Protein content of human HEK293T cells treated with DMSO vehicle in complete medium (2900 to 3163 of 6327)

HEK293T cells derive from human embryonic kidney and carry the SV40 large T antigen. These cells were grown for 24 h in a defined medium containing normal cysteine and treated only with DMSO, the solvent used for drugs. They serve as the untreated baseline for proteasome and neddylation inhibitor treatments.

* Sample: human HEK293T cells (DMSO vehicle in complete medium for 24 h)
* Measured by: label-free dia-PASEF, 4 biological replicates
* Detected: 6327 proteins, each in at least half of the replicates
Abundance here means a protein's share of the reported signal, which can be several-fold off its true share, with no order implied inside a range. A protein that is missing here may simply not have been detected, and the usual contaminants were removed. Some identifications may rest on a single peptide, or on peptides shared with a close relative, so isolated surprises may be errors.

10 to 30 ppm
ATP-binding cassette sub-family F member 2 (ABCF2) [Q9UG63]; Zinc finger protein AEBP2 (AEBP2) [Q6ZN18]; Transcription factor Gibbin (AHDC1) [Q5TGY3]; Adenylate kinase isoenzyme 6 (AK6) [Q9Y3D8]; Adenylate kinase 9 (AK9) [Q5TCS8]; A-kinase anchor protein 1, mitochondrial (AKAP1) [Q92667]; APC membrane recruitment protein 1 (AMER1) [Q5JTC6]; Angiomotin-like protein 2 (AMOTL2) [Q9Y2J4].
Ankyrin repeat domain-containing protein 49 (ANKRD49) [Q8WVL7]; Ankyrin repeat and SAM domain-containing protein 1A (ANKS1A) [Q92625]; AP-1 complex subunit beta-1 (AP1B1) [Q10567]; AT-rich interactive domain-containing protein 2 (ARID2) [Q68CP9]; AT-rich interactive domain-containing protein 3A (ARID3A) [Q99856]; AT-rich interactive domain-containing protein 4A (ARID4A) [P29374]; Actin-related protein 2/3 complex subunit 5-like protein (ARPC5L) [Q9BPX5]; Arsenite methyltransferase (AS3MT) [Q9HBK9].
Set1/Ash2 histone methyltransferase complex subunit ASH2 (ASH2L) [Q9UBL3]; Tether containing UBX domain for GLUT4 (ASPSCR1) [Q9BZE9]; Atrophin-1 (ATN1) [P54259]; Aurora kinase A (AURKA) [O14965]; Autism susceptibility gene 2 protein (AUTS2) [Q8WXX7]; Brain acid soluble protein 1 (BASP1) [P80723]; Tyrosine-protein kinase BAZ1B (BAZ1B) [Q9UIG0]; Bridge-like lipid transfer protein family member 3B (BLTP3B) [A0JNW5].
BTB/POZ domain-containing protein 8 (BTBD8) [Q5XKL5]; Calmodulin-regulated spectrin-associated protein 3 (CAMSAP3) [Q9P1Y5]; F-actin-uncapping protein LRRC16A (CARMIL1) [Q5VZK9]; Caspase-3 (CASP3) [P42574]; Centriolar coiled-coil protein of 110 kDa (CCP110) [O43303]; Lymphocyte function-associated antigen 3 (CD58) [P19256]; CD63 antigen (CD63) [P08962]; CD99 antigen-like protein 2 (CD99L2) [Q8TCZ2].
Cell division control protein 42 homolog (CDC42) [P60953]; Centromere protein I (CENPI) [Q92674]; Centromere protein S (CENPS) [Q8N2Z9]; Coiled-coil-helix-coiled-coil-helix domain-containing protein 7 (CHCHD7) [Q9BUK0]; Chromodomain-helicase-DNA-binding protein 1 (CHD1) [O14646]; Protein CIP2A (CIP2A) [Q8TCG1]; Cytoskeleton-associated protein 2-like (CKAP2L) [Q8IYA6]; COMM domain-containing protein 8 (COMMD8) [Q9NX08].
COMM domain-containing protein 9 (COMMD9) [Q9P000]; COP9 signalosome complex subunit 4 (COPS4) [Q9BT78]; COP9 signalosome complex subunit 7b (COPS7B) [Q9H9Q2]; Coronin-1A (CORO1A) [P31146]; Cytochrome c oxidase subunit 6C (COX6C) [P09669]; Tyrosine-protein kinase CSK (CSK) [P41240]; Casein kinase II subunit alpha (CSNK2A1) [P68400]; Cell cycle regulator of non-homologous end joining (CYREN) [Q9BWK5].
Deformed epidermal autoregulatory factor 1 homolog (DEAF1) [O75398]; Disco-interacting protein 2 homolog B (DIP2B) [Q9P265]; DNA methyltransferase 1-associated protein 1 (DMAP1) [Q9NPF5]; DnaJ homolog subfamily A member 3, mitochondrial (DNAJA3) [Q96EY1]; DnaJ homolog subfamily C member 1 (DNAJC1) [Q96KC8]; Zinc finger protein DPF3 (DPF3) [Q92784]; Desmocollin-2 (DSC2) [Q02487]; Eukaryotic elongation factor 2 kinase (EEF2K) [O00418].
Egl nine homolog 1 (EGLN1) [Q9GZT9]; EH domain-binding protein 1 (EHBP1) [Q8NDI1]; EH domain-containing protein 1 (EHD1) [Q9H4M9]; ER membrane protein complex subunit 8 (EMC8) [O43402]; Homeobox protein engrailed-2 (EN2) [P19622]; E1A-binding protein p400 (EP400) [Q96L91]; Band 4.1-like protein 5 (EPB41L5) [Q9HCM4]; Erbin (ERBIN) [Q96RT1].
N-acetyltransferase ESCO1 (ESCO1) [Q5FWF5]; Exosome complex component RRP43 (EXOSC8) [Q96B26]; Exosome complex component RRP45 (EXOSC9) [Q06265]; FAS-associated factor 1 (FAF1) [Q9UNN5]; Protein FAM114A2 (FAM114A2) [Q9NRY5]; Soluble lamin-associated protein of 75 kDa (FAM169A) [Q9Y6X4]; Protein FAM193A (FAM193A) [P78312]; Protein FAM3C (FAM3C) [Q92520].
Protein FAM53B (FAM53B) [Q14153]; Protein FAM89A (FAM89A) [Q96GI7]; Fibrosin-1-like protein (FBRSL1) [Q9HCM7]; Forkhead box protein O1 (FOXO1) [Q12778]; Forkhead box protein O3B (FOXO3B) [A0A2Z4LIS9]; Protein FRA10AC1 (FRA10AC1) [Q70Z53]; Glucose-6-phosphate 1-dehydrogenase (G6PD) [P11413]; Gamma-aminobutyric acid receptor-associated protein-like 2 (GABARAPL2) [P60520].
Cyclin-G-associated kinase (GAK) [O14976]; Transcription factor GATA-4 (GATA4) [P43694]; GRIP and coiled-coil domain-containing protein 1 (GCC1) [Q96CN9]; Gem-associated protein 5 (GEMIN5) [Q8TEQ6]; ADP-ribosylation factor-binding protein GGA1 (GGA1) [Q9UJY5]; Glutamate dehydrogenase 1, mitochondrial (GLUD1) [P00367]; Cytokine-like nuclear factor N-PAC (GLYR1) [Q49A26]; Guanine nucleotide-binding protein G(I)/G(S)/G(O) subunit gamma-5 (GNG5) [P63218].
Golgin subfamily A member 1 (GOLGA1) [Q92805]; RAB6-interacting golgin (GORAB) [Q5T7V8]; Golgi SNAP receptor complex member 1 (GOSR1) [O95249]; General transcription factor 3C polypeptide 2 (GTF3C2) [Q8WUA4]; General transcription factor 3C polypeptide 4 (GTF3C4) [Q9UKN8]; HCLS1-associated protein X-1 (HAX1) [O00165]; Guanosine-3',5'-bis(diphosphate) 3'-pyrophosphohydrolase MESH1 (HDDC3) [Q8N4P3]; E3 ubiquitin-protein ligase HECTD1 (HECTD1) [Q9ULT8].
Homeobox protein Hox-D13 (HOXD13) [P35453]; Homologous recombination OB-fold protein (HROB) [Q8N3J3]; 3-hydroxyacyl-CoA dehydrogenase type-2 (HSD17B10) [Q99714]; Heat shock 70 kDa protein 14 (HSPA14) [Q0VDF9]; Serine protease HTRA2, mitochondrial (HTRA2) [O43464]; Isocitrate dehydrogenase [NADP] cytoplasmic (IDH1) [O75874]; Isocitrate dehydrogenase [NAD] subunit alpha, mitochondrial (IDH3A) [P50213]; Isopentenyl-diphosphate Delta-isomerase 1 (IDI1) [Q13907].
Intraflagellar transport protein 74 homolog (IFT74) [Q96LB3]; Cation-independent mannose-6-phosphate receptor (IGF2R) [P11717]; Inositol monophosphatase 1 (IMPA1) [P29218]; Inhibitor of growth protein 3 (ING3) [Q9NXR8]; Integrator complex subunit 13 (INTS13) [Q9NVM9]; Inositol-3-phosphate synthase 1 (ISYNA1) [Q9NPH2]; Protein ITPRID2 (ITPRID2) [P28290]; Intersectin-1 (ITSN1) [Q15811].
Junctional cadherin 5-associated protein (JCAD) [Q9P266]; Junction plakoglobin (JUP) [P14923]; Histone acetyltransferase KAT6A (KAT6A) [Q92794]; Kazrin (KAZN) [Q674X7]; Histone-lysine N-methyltransferase 2C (KMT2C) [Q8NEZ4]; Protein KTI12 homolog (KTI12) [Q96EK9]; L-lactate dehydrogenase A-like 6B (LDHAL6B) [Q9BYZ2]; LIM and senescent cell antigen-like-containing domain protein 1 (LIMS1) [P48059].
Leucine-rich repeat-containing protein 40 (LRRC40) [Q9H9A6]; Microtubule-actin cross-linking factor 1, isoforms 1/2/3/4/5 (MACF1) [Q9UPN3]; Core histone macro-H2A.1 (MACROH2A1) [O75367]; Mitotic spindle assembly checkpoint protein MAD2A (MAD2L1) [Q13257]; Dual specificity mitogen-activated protein kinase kinase 1 (MAP2K1) [Q02750]; Dual specificity mitogen-activated protein kinase kinase 2 (MAP2K2) [P36507]; Dual specificity mitogen-activated protein kinase kinase 4 (MAP2K4) [P45985]; DNA helicase MCM9 (MCM9) [Q9NXL9].
Mini-chromosome maintenance complex-binding protein (MCMBP) [Q9BTE3]; Mediator of RNA polymerase II transcription subunit 8 (MED8) [Q96G25]; RNA-binding protein MEX3B (MEX3B) [Q6ZN04]; RNA-binding E3 ubiquitin-protein ligase MEX3C (MEX3C) [Q5U5Q3]; RNA-binding protein MEX3D (MEX3D) [Q86XN8]; Mid1-interacting protein 1 (MID1IP1) [Q9NPA3]; Protein AF-9 (MLLT3) [P42568]; Methylthioribose-1-phosphate isomerase (MRI1) [Q9BV20].
rRNA methyltransferase 3, mitochondrial (MRM3) [Q9HC36]; MRN complex-interacting protein (MRNIP) [Q6NTE8]; Large ribosomal subunit protein mL41 (MRPL41) [Q8IXM3]; Small ribosomal subunit protein mS40 (MRPS18B) [Q9Y676]; Small ribosomal subunit protein mS22 (MRPS22) [P82650]; Small ribosomal subunit protein bS6m (MRPS6) [P82932]; Homeobox protein MSX-2 (MSX2) [P35548]; Bifunctional methylenetetrahydrofolate dehydrogenase/cyclohydrolase, mitochondrial (MTHFD2) [P13995].
Mitochondrial nucleoid-associated protein 1 (MTNAP1) [Q9BSJ5]; Exosome RNA helicase MTR4 (MTREX) [P42285]; Myb-related protein B (MYBL2) [P10244]; N-alpha-acetyltransferase 30 (NAA30) [Q147X3]; N-alpha-acetyltransferase 50 (NAA50) [Q9GZZ1]; NBPF family member NBPF1 (NBPF1) [Q3BBV0]; Nuclear cap-binding protein subunit 2 (NCBP2) [P52298]; SH2/SH3 adapter protein NCK1 (NCK1) [P16333].
Nuclear factor of activated T-cells 5 (NFAT5) [O94916]; Nuclear factor of activated T-cells, cytoplasmic 1 (NFATC1) [O95644]; Ribosome biogenesis protein NSA2 homolog (NSA2) [O95478]; 5'-nucleotidase domain-containing protein 1 (NT5DC1) [Q5TFE4]; FMR1-interacting protein NUFIP1 (NUFIP1) [Q9UHK0]; Numb-like protein (NUMBL) [Q9Y6R0]; Outer dense fiber protein 2 (ODF2) [Q5BJF6]; OTU domain-containing protein 3 (OTUD3) [Q5T2D3].
OTU domain-containing protein 7B (OTUD7B) [Q6GQQ9]; Platelet-activating factor acetylhydrolase IB subunit beta (PAFAH1B1) [P43034]; Poly(rC)-binding protein 3 (PCBP3) [P57721]; Protein RRP5 homolog (PDCD11) [Q14690]; Programmed cell death protein 2-like (PDCD2L) [Q9BRP1]; Peroxisomal targeting signal 1 receptor (PEX5) [P50542]; 6-phosphogluconolactonase (PGLS) [O95336]; Glycerol-3-phosphate phosphatase (PGP) [A6NDG6].
Polyhomeotic-like protein 1 (PHC1) [P78364]; Polyhomeotic-like protein 3 (PHC3) [Q8NDX5]; Pleckstrin homology-like domain family B member 2 (PHLDB2) [Q86SQ0]; Plectin (PLEC) [Q15149]; Plastin-1 (PLS1) [Q14651]; DNA polymerase delta catalytic subunit (POLD1) [P28340]; Nuclear envelope pore membrane protein POM 121 (POM121) [Q96HA1]; Liprin-alpha-3 (PPFIA3) [O75145].
Serine/threonine-protein phosphatase PP1-alpha catalytic subunit (PPP1CA) [P62136]; Phostensin (PPP1R18) [Q6NYC8]; 26S proteasome non-ATPase regulatory subunit 12 (PSMD12) [O00232]; 26S proteasome non-ATPase regulatory subunit 14 (PSMD14) [O00487]; Proteasome activator complex subunit 2 (PSME2) [Q9UL46]; Tyrosine-protein phosphatase non-receptor type 13 (PTPN13) [Q12923]; Tyrosine-protein phosphatase non-receptor type 18 (PTPN18) [Q99952]; Rab11 family-interacting protein 4 (RAB11FIP4) [Q86YS3].
Rab3 GTPase-activating protein catalytic subunit (RAB3GAP1) [Q15042]; Ras-related protein Rab-5C (RAB5C) [P51148]; Ras-related C3 botulinum toxin substrate 1 (RAC1) [P63000]; DNA repair protein RAD51 homolog 3 (RAD51C) [O43502]; mRNA export factor RAE1 (RAE1) [P78406]; Ankycorbin (RAI14) [Q9P0K7]; Receptor expression-enhancing protein 5 (REEP5) [Q00765]; Proto-oncogene c-Rel (REL) [Q04864].
Arginine-glutamic acid dipeptide repeats protein (RERE) [Q9P2R6]; Serine/threonine-protein kinase RIO2 (RIOK2) [Q9BVS4]; RBPJ-interacting and tubulin-associated protein 1 (RITA1) [Q96K30]; Retinitis pigmentosa 9 protein (RP9) [Q8TA86]; Ribonucleoside-diphosphate reductase large subunit (RRM1) [P23921]; Lysine-specific demethylase RSBN1L (RSBN1L) [Q6PCB5]; Spliceosome associated factor 3, U4/U6 recycling protein (SART3) [Q15020]; Sodium channel modifier 1 (SCNM1) [Q9BWG6].
Protein SDA1 homolog (SDAD1) [Q9NVU7]; Succinate dehydrogenase [ubiquinone] flavoprotein subunit, mitochondrial (SDHA) [P31040]; SEC23-interacting protein (SEC23IP) [Q9Y6Y8]; Protein transport protein Sec24C (SEC24C) [P53992]; Histone-lysine N-methyltransferase SETD1A (SETD1A) [O15047]; Actin-histidine N-methyltransferase (SETD3) [Q86TU7]; Ski oncogene (SKI) [P12755]; Reduced folate transporter (SLC19A1) [P41440].
Proton-coupled zinc antiporter SLC30A1 (SLC30A1) [Q9Y6M5]; Stromal membrane-associated protein 2 (SMAP2) [Q8WU79]; Smoothelin (SMTN) [P53814]; snRNA-activating protein complex subunit 5 (SNAPC5) [O75971]; Smad nuclear-interacting protein 1 (SNIP1) [Q8TAD8]; Transcription factor Sp4 (SP4) [Q02446]; DNA-dependent metalloprotease SPRTN (SPRTN) [Q9H040]; SLIT-ROBO Rho GTPase-activating protein 2 (SRGAP2) [O75044].
Signal transducer and activator of transcription 1-alpha/beta (STAT1) [P42224]; Syntaxin-10 (STX10) [O60499]; Syntaxin-2 (STX2) [P32856]; Sin3 histone deacetylase corepressor complex component SDS3 (SUDS3) [Q9H7L9]; Symplekin (SYMPK) [Q92797]; Syncoilin (SYNC) [Q9H7C4]; TGF-beta-activated kinase 1 and MAP3K7-binding protein 1 (TAB1) [Q15750]; Transcription initiation factor TFIID subunit 2 (TAF2) [Q6P1X5].
Transgelin-3 (TAGLN3) [Q9UI15]; TBC1 domain family member 4 (TBC1D4) [O60343]; Tubulin-specific chaperone C (TBCC) [Q15814]; Tubulin-specific chaperone E (TBCE) [Q15813]; Transcription elongation factor A protein-like 3 (TCEAL3) [Q969E4]; Transcription elongation factor A protein-like 9 (TCEAL9) [Q9UHQ7]; TCF3 fusion partner (TFPT) [P0C1Z6]; THAP domain-containing protein 11 (THAP11) [Q96EK4].
Thimet oligopeptidase (THOP1) [P52888]; TIP41-like protein (TIPRL) [O75663]; Transmembrane protein 131-like (TMEM131L) [A2VDJ0]; Trinucleotide repeat-containing gene 6C protein (TNRC6C) [Q9HCJ0]; Trafficking protein particle complex subunit 3 (TRAPPC3) [O43617]; Transcription intermediary factor 1-alpha (TRIM24) [O15164]; TRIO and F-actin-binding protein (TRIOBP) [Q9H2D6]; Activating signal cointegrator 1 (TRIP4) [Q15650].
Translin (TSN) [Q15631]; Tetraspanin-6 (TSPAN6) [O43657]; Tetratricopeptide repeat protein 28 (TTC28) [Q96AY4]; Ubiquitin conjugation factor E4 B (UBE4B) [O95155]; E3 ubiquitin-protein ligase UBR5 (UBR5) [O95071]; Protein unc-119 homolog B (UNC119B) [A6NIH7]; Ubiquitin carboxyl-terminal hydrolase 42 (USP42) [Q9H9J4]; U3 small nucleolar RNA-associated protein 25 homolog (UTP25) [Q68CQ4].
von Hippel-Lindau disease tumor suppressor (VHL) [P40337]; Protein virilizer homolog (VIRMA) [Q69YN4]; Vacuolar ATPase assembly integral membrane protein VMA21 (VMA21) [Q3ZAQ7]; Vacuolar protein-sorting-associated protein 25 (VPS25) [Q9BRG1]; Tryptophan--tRNA ligase, cytoplasmic (WARS1) [P23381]; ATP-dependent zinc metalloprotease YME1L1 (YME1L1) [Q96TA2]; Zinc finger and BTB domain-containing protein 2 (ZBTB2) [Q8N680]; Zinc finger protein 64 (ZFP64) [Q9NTW7].
Zinc finger protein 16 (ZNF16) [P17020]; Zinc finger protein 185 (ZNF185) [O15231]; Zinc finger protein 444 (ZNF444) [Q8N0Y2]; Zinc finger protein 512B (ZNF512B) [Q96KM6]; Zinc finger protein 580 (ZNF580) [Q9UK33]; Zinc finger protein 646 (ZNF646) [O15015]; Zinc finger protein 711 (ZNF711) [Q9Y462]; Zinc finger and SCAN domain-containing protein 30 (ZSCAN30) [Q86W11].